== Bacteroides thetaiotaomicron S-adenosylmethionine synthase (metK) [Q8A2T6] ==

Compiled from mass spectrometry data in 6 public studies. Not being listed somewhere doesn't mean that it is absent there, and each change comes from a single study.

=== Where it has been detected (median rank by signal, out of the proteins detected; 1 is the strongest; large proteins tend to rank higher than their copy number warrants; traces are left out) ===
- cultured cells; rank 330 of 1900 (4 studies, 170 to 440)
- cultured cells (Bacteroides thetaiotaomicron with Agathobacter rectalis); rank 360 of 2000 (1 study)

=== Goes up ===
- ppGpp0 in rokA deletion vs rokA deletion alone [whole cells of Bacteroides thetaiotaomicron VPI-5482]: 2.1-fold (n=5)

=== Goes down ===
- egg-white protein vs yeast protein as sole carbon source [Bacteroides thetaiotaomicron VPI-5482 cultures in minimal medium]: 2.9-fold (n=4)
- bamH deletion vs wild type [total membrane fraction of Bacteroides thetaiotaomicron VPI-5482 cultured anaerobically in rich medium]: 1.6-fold (n=3)

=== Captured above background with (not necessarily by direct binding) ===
- B12-ABP probe vs unlabeled vitamin B12, both clicked with biotin-azide [streptavidin enrichment from Bacteroides thetaiotaomicron cells grown in minimal medium]: 14-fold (n=4)